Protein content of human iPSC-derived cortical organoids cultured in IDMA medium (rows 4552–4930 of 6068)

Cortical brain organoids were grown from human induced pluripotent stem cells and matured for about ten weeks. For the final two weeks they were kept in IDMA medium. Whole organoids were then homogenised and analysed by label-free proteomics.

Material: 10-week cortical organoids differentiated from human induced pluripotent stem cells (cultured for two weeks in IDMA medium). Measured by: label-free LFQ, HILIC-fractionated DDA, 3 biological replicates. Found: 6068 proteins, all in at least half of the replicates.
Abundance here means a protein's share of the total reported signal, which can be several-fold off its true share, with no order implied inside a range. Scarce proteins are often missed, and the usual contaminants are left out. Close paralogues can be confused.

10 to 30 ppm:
symbol,protein_name
ADGRB1,Adhesion G protein-coupled receptor B1
ALAD,Delta-aminolevulinic acid dehydratase
ALG11,"GDP-Man:Man(3)GlcNAc(2)-PP-Dol alpha-1,2-mannosyltransferase"
ALG5,Dolichyl-phosphate beta-glucosyltransferase
APC2,Adenomatous polyposis coli protein 2
ARB2A,Cotranscriptional regulator ARB2A
ARGLU1,Arginine and glutamate-rich protein 1
ARPP21,cAMP-regulated phosphoprotein 21
ARSK,Arylsulfatase K
ASF1A,Histone chaperone ASF1A
ASL,Argininosuccinate lyase
ATPAF2,ATP synthase mitochondrial F1 complex assembly factor 2
B4GALNT1,"Beta-1,4 N-acetylgalactosaminyltransferase 1"
BACE1,Beta-secretase 1
BACH2,Transcription regulator protein BACH2
BOD1,Biorientation of chromosomes in cell division protein 1
BRD9,Bromodomain-containing protein 9
C11orf54,Ester hydrolase C11orf54
C5orf22,UPF0489 protein C5orf22
CAND2,Cullin-associated NEDD8-dissociated protein 2
CDH6,Cadherin-6
CDK14,Cyclin-dependent kinase 14
CDK6,Cyclin-dependent kinase 6
CDYL,Chromodomain Y-like protein
CELF4,CUGBP Elav-like family member 4
CHD1,Chromodomain-helicase-DNA-binding protein 1
CHKA,Choline kinase alpha
CNOT7,CCR4-NOT transcription complex subunit 7
CNTN3,Contactin-3
CNTNAP3/CNTNAP3B,Contactin-associated protein-like 3
COMMD10,COMM domain-containing protein 10
CORO2A,Coronin-2A
CPNE7,Copine-7
CPPED1,Serine/threonine-protein phosphatase CPPED1
CREB1,Cyclic AMP-responsive element-binding protein 1
CRISPLD1,Cysteine-rich secretory protein LCCL domain-containing 1
CRYAB,Alpha-crystallin B chain
CTDSPL2,CTD small phosphatase-like protein 2
CUEDC2,CUE domain-containing protein 2
DDA1,DET1- and DDB1-associated protein 1
DECR2,"Peroxisomal 2,4-dienoyl-CoA reductase [(3E)-enoyl-CoA-producing]"
DGKI,Diacylglycerol kinase iota
DNAAF2,Protein kintoun
DTNB,Dystrobrevin beta
EIF1AD,Probable RNA-binding protein EIF1AD
EIF6,Eukaryotic translation initiation factor 6
ELAPOR2,Endosome/lysosome-associated apoptosis and autophagy regulator family member 2
ELMO1,Engulfment and cell motility protein 1
ELOA,Elongin-A
EMC10,ER membrane protein complex subunit 10
ERCC3,General transcription and DNA repair factor IIH helicase/translocase subunit XPB
FAM114A1,Protein NOXP20
FAM114A2,Protein FAM114A2
FAM193A,Protein FAM193A
FAM219A,Protein FAM219A
FAM234A,Protein FAM234A
FBXO7,F-box only protein 7
FGD1,"FYVE, RhoGEF and PH domain-containing protein 1"
FHIP2B,FHF complex subunit HOOK-interacting protein 2B
FHOD3,FH1/FH2 domain-containing protein 3
FOCAD,Focadhesin
GABRA5,Gamma-aminobutyric acid receptor subunit alpha-5
GRIK2,"Glutamate receptor ionotropic, kainate 2"
H6PD,GDH/6PGL endoplasmic bifunctional protein
HACD2,Very-long-chain (3R)-3-hydroxyacyl-CoA dehydratase 2
HEPACAM,Hepatic and glial cell adhesion molecule
HEXIM1,Protein HEXIM1
HMGCL,"Hydroxymethylglutaryl-CoA lyase, mitochondrial"
HS6ST1,Heparan-sulfate 6-O-sulfotransferase 1
HSD17B11,Estradiol 17-beta-dehydrogenase 11
ICA1,Islet cell autoantigen 1
IGF1R,Insulin-like growth factor 1 receptor
IKBKG,NF-kappa-B essential modulator
IMP3,U3 small nucleolar ribonucleoprotein protein IMP3
INTS5,Integrator complex subunit 5
IPO13,Importin-13
JAGN1,Protein jagunal homolog 1
KIAA2013,Uncharacterized protein KIAA2013
KRR1,KRR1 small subunit processome component homolog
LCLAT1,Lysocardiolipin acyltransferase 1
LDLR,Low-density lipoprotein receptor
LMTK2,Serine/threonine-protein kinase LMTK2
LOC122526780,Uncharacterized protein
LRFN2,Leucine-rich repeat and fibronectin type-III domain-containing protein 2
LRRC8D,Volume-regulated anion channel subunit LRRC8D
LRRTM2,Leucine-rich repeat transmembrane neuronal protein 2
LYN,Tyrosine-protein kinase Lyn
MAP7D2,MAP7 domain-containing protein 2
MARS2,"Methionine--tRNA ligase, mitochondrial"
MATCAP1,Microtubule-associated tyrosine carboxypeptidase 1
MBD1,Methyl-CpG-binding domain protein 1
MCAT,"Malonyl-CoA-acyl carrier protein transacylase, mitochondrial"
MDGA2,MAM domain-containing glycosylphosphatidylinositol anchor protein 2
MED14,Mediator of RNA polymerase II transcription subunit 14
MEGF8,Multiple epidermal growth factor-like domains protein 8
MEMO1,Protein MEMO1
METTL14,N(6)-adenosine-methyltransferase non-catalytic subunit METTL14
METTL16,RNA N(6)-adenosine-methyltransferase METTL16
MFN1,Mitofusin-1
MICU2,"Calcium uptake protein 2, mitochondrial"
MINDY3,Ubiquitin carboxyl-terminal hydrolase MINDY-3
MKRN3,E3 ubiquitin-protein ligase makorin-3
MON1B,Vacuolar fusion protein MON1 homolog B
MRRF,"Ribosome-recycling factor, mitochondrial"
MTMR7,Phosphatidylinositol-3-phosphate phosphatase MTMR7
MYO1C,Unconventional myosin-Ic
MYT1L,Myelin transcription factor 1-like protein
NAA20,N-alpha-acetyltransferase 20
NCBP3,Nuclear cap-binding protein subunit 3
NDE1,Nuclear distribution protein nudE homolog 1
NDUFAF5,"Arginine-hydroxylase NDUFAF5, mitochondrial"
NEU3,Sialidase-3
NGLY1,Peptide-N(4)-(N-acetyl-beta-glucosaminyl)asparagine amidase
NHLRC3,NHL repeat-containing protein 3
NIP7,60S ribosome subunit biogenesis protein NIP7 homolog
NOL4L,Nucleolar protein 4-like
NOP14,Nucleolar protein 14
NRF1,Nuclear respiratory factor 1
NT5C,"5'(3')-deoxyribonucleotidase, cytosolic type"
NUDT15,Nucleotide triphosphate diphosphatase NUDT15
NUDT16,U8 snoRNA-decapping enzyme
NUDT19,Acyl-coenzyme A diphosphatase NUDT19
OARD1,ADP-ribose glycohydrolase OARD1
ODR4,Protein odr-4 homolog
ORC4,Origin recognition complex subunit 4
OS9,Protein OS-9
OSBPL5,Oxysterol-binding protein-related protein 5
OVCA2,Esterase OVCA2
PAK6,Serine/threonine-protein kinase PAK 6
PARVA,Alpha-parvin
PCDH8,Protocadherin-8
PCID2,PCI domain-containing protein 2
PCK2,"Phosphoenolpyruvate carboxykinase [GTP], mitochondrial"
PCSK1N,ProSAAS
PCSK2,Neuroendocrine convertase 2
PCYT1A,Choline-phosphate cytidylyltransferase A
PDK2,"[Pyruvate dehydrogenase (acetyl-transferring)] kinase isozyme 2, mitochondrial"
PHACTR3,Phosphatase and actin regulator 3
PID1,"PTB-containing, cubilin and LRP1-interacting protein"
PISD,"Phosphatidylserine decarboxylase proenzyme, mitochondrial"
PLEKHA1,Pleckstrin homology domain-containing family A member 1
PLIN2,Perilipin-2
PNO1,RNA-binding protein PNO1
POGLUT1,Protein O-glucosyltransferase 1
POLG,DNA polymerase subunit gamma-1
POLG2,DNA polymerase subunit gamma-2
POLR1C,DNA-directed RNA polymerases I and III subunit RPAC1
PORCN,Protein-serine O-palmitoleoyltransferase porcupine
PRKAR1B,cAMP-dependent protein kinase type I-beta regulatory subunit
PTPRG,Receptor-type tyrosine-protein phosphatase gamma
PUS1,Pseudouridylate synthase 1 homolog
PVR,Poliovirus receptor
PXN,Paxillin
QRSL1,"Glutamyl-tRNA(Gln) amidotransferase subunit A, mitochondrial"
RABEPK,Rab9 effector protein with kelch motifs
RASA3,Ras GTPase-activating protein 3
RBM4B,RNA-binding protein 4B
RCOR3,REST corepressor 3
RER1,Protein RER1
RETREG3,Reticulophagy regulator 3
REXO2,"Oligoribonuclease, mitochondrial"
RILPL1,RILP-like protein 1
RIMBP2,RIMS-binding protein 2
RNF126,E3 ubiquitin-protein ligase RNF126
RPS6KA5,Ribosomal protein S6 kinase alpha-5
RRM2B,Ribonucleoside-diphosphate reductase subunit M2 B
RTN4RL2,Reticulon-4 receptor-like 2
SAMD1,Sterile alpha motif domain-containing protein 1
SDK1,Protein sidekick-1
SEMA7A,Semaphorin-7A
SFXN5,Sideroflexin-5
SHB,SH2 domain-containing adapter protein B
SLA,Src-like-adapter
SLC16A3,Monocarboxylate transporter 4
SLC38A1,Sodium-coupled neutral amino acid symporter 1
SLITRK5,SLIT and NTRK-like protein 5
SNAP47,Synaptosomal-associated protein 47
SORBS3,Vinexin
SOS2,Son of sevenless homolog 2
SPATS2,Spermatogenesis-associated serine-rich protein 2
SPRYD7,SPRY domain-containing protein 7
SSU72,RNA polymerase II subunit A C-terminal domain phosphatase SSU72
ST7,Suppressor of tumorigenicity 7 protein
SUDS3,Sin3 histone deacetylase corepressor complex component SDS3
SYPL1,Synaptophysin-like protein 1
SYT3,Synaptotagmin-3
TAF6L,TAF6-like RNA polymerase II p300/CBP-associated factor-associated factor 65 kDa subunit 6L
TBC1D23,TBC1 domain family member 23
TDRD3,Tudor domain-containing protein 3
TEX264,Testis-expressed protein 264
TFB1M,"Dimethyladenosine transferase 1, mitochondrial"
THUMPD3,tRNA (guanine(6)-N(2))-methyltransferase THUMP3
TMTC4,Protein O-mannosyl-transferase TMTC4
TRAPPC5,Trafficking protein particle complex subunit 5
UBAP2,Ubiquitin-associated protein 2
UBL5,Ubiquitin-like protein 5
UCKL1,Uridine-cytidine kinase-like 1
ULK3,Serine/threonine-protein kinase ULK3
UTP3,Something about silencing protein 10
UTP4,U3 small nucleolar RNA-associated protein 4 homolog
VPS26C,Vacuolar protein sorting-associated protein 26C
VPS28,Vacuolar protein sorting-associated protein 28 homolog
WDR20,WD repeat-containing protein 20
WDR46,WD repeat-containing protein 46
XPC,DNA repair protein complementing XP-C cells
YOD1,Ubiquitin thioesterase OTU1
ZC3H13,Zinc finger CCCH domain-containing protein 13
ZFPL1,Zinc finger protein-like 1
ZNF318,Zinc finger protein 318
ZNF787,Zinc finger protein 787

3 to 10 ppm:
symbol,description
AAMDC,Mth938 domain-containing protein
AAR2,Protein AAR2 homolog
ABCB6,ATP-binding cassette sub-family B member 6
ADAM9,Disintegrin and metalloproteinase domain-containing protein 9
AFG2A,ATPase family gene 2 protein homolog A
ALDH1L2,Mitochondrial 10-formyltetrahydrofolate dehydrogenase
ALKBH5,RNA demethylase ALKBH5
ANAPC5,Anaphase-promoting complex subunit 5
ANKRD46,Ankyrin repeat domain-containing protein 46
ARK2N,Protein ARK2N
ARMC9,LisH domain-containing protein ARMC9
ATF7IP,Activating transcription factor 7-interacting protein 1
ATG2A,Autophagy-related protein 2 homolog A
AUTS2,Autism susceptibility gene 2 protein
BCL9L,B-cell CLL/lymphoma 9-like protein
BIRC2,Baculoviral IAP repeat-containing protein 2
BYSL,Bystin
C1orf21,Uncharacterized protein C1orf21
C1QL3,Complement C1q-like protein 3
C5orf24,UPF0461 protein C5orf24
CCDC25,Coiled-coil domain-containing protein 25
CDK7,Cyclin-dependent kinase 7
CIC,Protein capicua homolog
CLDND1,Claudin domain-containing protein 1
CLYBL,"Citramalyl-CoA lyase, mitochondrial"
CMTM4,CKLF-like MARVEL transmembrane domain-containing protein 4
CNNM2,Metal transporter CNNM2
COA6,Cytochrome c oxidase assembly factor 6 homolog
COMMD9,COMM domain-containing protein 9
COMTD1,Catechol O-methyltransferase domain-containing protein 1
CRELD2,Protein disulfide isomerase CRELD2
CST3,Cystatin-C
CYTH3,Cytohesin-3
DENND4B,DENN domain-containing protein 4B
DERA,Deoxyribose-phosphate aldolase
DGKE,Diacylglycerol kinase epsilon
DIDO1,Death-inducer obliterator 1
DIMT1,Dimethyladenosine transferase
DNAJC2,DnaJ homolog subfamily C member 2
DRAP1,Dr1-associated corepressor
EBAG9,Receptor-binding cancer antigen expressed on SiSo cells
EFNA3,Ephrin-A3
EI24,Etoposide-induced protein 2.4 homolog
EP400,E1A-binding protein p400
EPHA7,Ephrin type-A receptor 7
EPHB1,Ephrin type-B receptor 1
EXOSC9,Exosome complex component RRP45
FCHO2,F-BAR domain only protein 2
FEZ1,Fasciculation and elongation protein zeta-1
GOSR1,Golgi SNAP receptor complex member 1
GRM2,Metabotropic glutamate receptor 2
GSTCD,Glutathione S-transferase C-terminal domain-containing protein
GTF2E2,Transcription initiation factor IIE subunit beta
GTPBP10,GTP-binding protein 10
HCN3,Potassium/sodium hyperpolarization-activated cyclic nucleotide-gated channel 3
HEATR3,HEAT repeat-containing protein 3
HIF1AN,Hypoxia-inducible factor 1-alpha inhibitor
HYCC2,Hyccin 2
IFT74,Intraflagellar transport protein 74 homolog
INTS4,Integrator complex subunit 4
KBTBD2,Kelch repeat and BTB domain-containing protein 2
KCTD7,BTB/POZ domain-containing protein KCTD7
KHDC4,KH homology domain-containing protein 4
KIT,Mast/stem cell growth factor receptor Kit
KLHL11,Kelch-like protein 11
LFNG,"Beta-1,3-N-acetylglucosaminyltransferase lunatic fringe"
LPGAT1,Acyl-CoA:lysophosphatidylglycerol acyltransferase 1
LRFN3,Leucine-rich repeat and fibronectin type-III domain-containing protein 3
LRRC8B,Volume-regulated anion channel subunit LRRC8B
LRRTM3,Leucine-rich repeat transmembrane neuronal protein 3
MAEA,E3 ubiquitin-protein transferase MAEA
MAP3K5,Mitogen-activated protein kinase kinase kinase 5
MCAM,Cell surface glycoprotein MUC18
MCM3AP,Germinal-center associated nuclear protein
MED23,Mediator of RNA polymerase II transcription subunit 23
MED24,Mediator of RNA polymerase II transcription subunit 24
MED4,Mediator of RNA polymerase II transcription subunit 4
MIB1,E3 ubiquitin-protein ligase MIB1
MICU3,"Calcium uptake protein 3, mitochondrial"
MOCS3,Adenylyltransferase and sulfurtransferase MOCS3
MORN4,MORN repeat-containing protein 4
MPHOSPH8,M-phase phosphoprotein 8
MPP1,55 kDa erythrocyte membrane protein
MPPED1,Metallophosphoesterase domain-containing protein 1
MRPL10,Large ribosomal subunit protein uL10m
MTARC2,Mitochondrial amidoxime reducing component 2
MTMR3,"Phosphatidylinositol-3,5-bisphosphate 3-phosphatase MTMR3"
MTSS1,Protein MTSS 1
NADSYN1,Glutamine-dependent NAD(+) synthetase
NAT14,Probable N-acetyltransferase 14
NDEL1,Nuclear distribution protein nudE-like 1
NHERF2,Na(+)/H(+) exchange regulatory cofactor NHE-RF2
NIPSNAP3B,Protein NipSnap homolog 3B
NKIRAS1,NF-kappa-B inhibitor-interacting Ras-like protein 1
NR2F1,COUP transcription factor 1
OTULIN,Ubiquitin thioesterase otulin
PALM3,Paralemmin-3
PANK2,"Pantothenate kinase 2, mitochondrial"
PARL,"Presenilin-associated rhomboid-like protein, mitochondrial"
PBX2,Pre-B-cell leukemia transcription factor 2
PEX16,Peroxisomal membrane protein PEX16
PHKA2,"Phosphorylase b kinase regulatory subunit alpha, liver isoform"
PIK3C2A,Phosphatidylinositol 4-phosphate 3-kinase C2 domain-containing subunit alpha
PIP4P2,"Type 2 phosphatidylinositol 4,5-bisphosphate 4-phosphatase"
PIP5K1A,Phosphatidylinositol 4-phosphate 5-kinase type-1 alpha
PLEKHA5,Pleckstrin homology domain-containing family A member 5
PLEKHA6,Pleckstrin homology domain-containing family A member 6
POLA1,DNA polymerase alpha catalytic subunit
POM121C,Nuclear envelope pore membrane protein POM 121C
PRKX,cAMP-dependent protein kinase catalytic subunit PRKX
PRPF18,Pre-mRNA-splicing factor 18
PSMG3,Proteasome assembly chaperone 3
PTBP3,Polypyrimidine tract-binding protein 3
PTP4A2,Protein tyrosine phosphatase type IVA 2
QPCTL,Glutaminyl-peptide cyclotransferase-like protein
R3HCC1,R3H and coiled-coil domain-containing protein 1
RALGPS2,Ras-specific guanine nucleotide-releasing factor RalGPS2
RNASEH2C,Ribonuclease H2 subunit C
RNF31,E3 ubiquitin-protein ligase RNF31
ROMO1,Reactive oxygen species modulator 1
RPL26L1,Ribosomal protein uL24-like
RSBN1,Lysine-specific demethylase 9
SCAP,Sterol regulatory element-binding protein cleavage-activating protein
SCARB1,Scavenger receptor class B member 1
SCFD2,Sec1 family domain-containing protein 2
SCG3,Secretogranin-3
SETD1A,Histone-lysine N-methyltransferase SETD1A
SFXN4,Sideroflexin-4
SIPA1L2,Signal-induced proliferation-associated 1-like protein 2
SLC30A1,Proton-coupled zinc antiporter SLC30A1
SLC9A1,Sodium/hydrogen exchanger 1
SLU7,Pre-mRNA-splicing factor SLU7
SMG6,Telomerase-binding protein EST1A
SNUPN,Snurportin-1
SNX14,Sorting nexin-14
SPC24,Kinetochore protein Spc24
SPOCK3,Testican-3
STAG1,Cohesin subunit SA-1
STARD10,START domain-containing protein 10
STAT2,Signal transducer and activator of transcription 2
STK11,Serine/threonine-protein kinase STK11
STRADA,STE20-related kinase adapter protein alpha
STX16,Syntaxin-16
STX17,Syntaxin-17
SYT4,Synaptotagmin-4
TADA1,Transcriptional adapter 1
TAF10,Transcription initiation factor TFIID subunit 10
TAF9,Transcription initiation factor TFIID subunit 9
TAX1BP1,Tax1-binding protein 1
TLE1,Transducin-like enhancer protein 1
TMED1,Transmembrane emp24 domain-containing protein 1
TMOD1,Tropomodulin-1
TRIR,Telomerase RNA component interacting RNase
TST,Thiosulfate sulfurtransferase
TTBK1,Tau-tubulin kinase 1
UBAC1,Ubiquitin-associated domain-containing protein 1
UBAC2,Ubiquitin-associated domain-containing protein 2
UQCC2,Ubiquinol-cytochrome c reductase complex assembly factor 2
URI1,Unconventional prefoldin RPB5 interactor 1
UTP18,U3 small nucleolar RNA-associated protein 18 homolog
UVRAG,UV radiation resistance-associated gene protein
VPS37D,Vacuolar protein sorting-associated protein 37D
WASF2,Actin-binding protein WASF2
WFS1,Wolframin
XRCC4,DNA repair protein XRCC4
ZC3HAV1,Zinc finger CCCH-type antiviral protein 1
ZDHHC3,Palmitoyltransferase ZDHHC3
ZNF362,Zinc finger protein 362
ZNF574,Zinc finger protein 574